# RNASEH2B, Ribonuclease H2 subunit B, Bos taurus

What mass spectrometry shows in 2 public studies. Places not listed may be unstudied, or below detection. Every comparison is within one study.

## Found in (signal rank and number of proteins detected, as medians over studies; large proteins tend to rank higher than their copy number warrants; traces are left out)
* MDBK cells (Bos taurus with Caprine alphaherpesvirus 1); no. 1500 of 3100 (1 study)
* MDBK cells; no. 1600 of 3100 (1 study)
* myoblasts; no. 2500 of 4800 (1 study)

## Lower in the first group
* conventional differentiation medium vs undifferentiated myoblasts in myoblast medium — primary bovine myoblast lines derived from skeletal muscle and expanded in culture — 1.6× (n=2)